## CG15099 – Protein DOP1 homolog in Drosophila melanogaster

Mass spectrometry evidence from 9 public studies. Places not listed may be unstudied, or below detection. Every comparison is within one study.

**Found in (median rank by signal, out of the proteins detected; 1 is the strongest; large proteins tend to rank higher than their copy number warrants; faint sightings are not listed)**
  S2R+ cells  rank 500 of 4200 (1 study)
  head  rank 2800 of 5800 (2 studies, 2200 to 3500)
  testis  rank 3100 of 5700 (1 study)
  prepupa  rank 4800 of 6900 (1 study)

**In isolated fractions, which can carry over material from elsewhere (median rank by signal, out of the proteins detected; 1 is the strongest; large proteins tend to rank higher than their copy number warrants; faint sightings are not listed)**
  S2 cells, lipid droplets  rank 500 of 4100 (1 study)

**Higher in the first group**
  whole third instar Drosophila melanogaster larvae; POLγ exonuclease-deficient mtDNA mutator vs tamas wild-type control: 1.9-fold (n=4)

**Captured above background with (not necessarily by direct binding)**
  NeutrAvidin pull-downs of biotinylated proteins from fat body of Drosophila melanogaster larvae 6 h after wing imaginal disc ablation; Golgi Mgat2-TurboID vs cytosolic V5-TurboID labeling: 3.5-fold (n=3)
  NeutrAvidin pull-downs of biotinylated proteins from fat body of Drosophila melanogaster larvae 6 h after wing imaginal disc ablation; ER BirA*G3-ER vs cytosolic V5-TurboID labeling: 5-fold (n=3)
  NeutrAvidin pull-downs of biotinylated proteins from fat body of Drosophila melanogaster larvae 0 h after wing imaginal disc ablation; Golgi Mgat2-TurboID vs cytosolic V5-TurboID labeling: 3.4-fold (n=3)
  NeutrAvidin pull-downs of biotinylated proteins from fat body of Drosophila melanogaster larvae 0 h after wing imaginal disc ablation; ER BirA*G3-ER vs cytosolic V5-TurboID labeling: 5.7-fold (n=3)
  streptavidin pull-downs of biotinylated proteins from flies with pan-neuronal expression of TurboID-Rab2; active TurboID-Rab2 Q65L vs inactive TurboID-Rab2 S20N: 23-fold (n=4)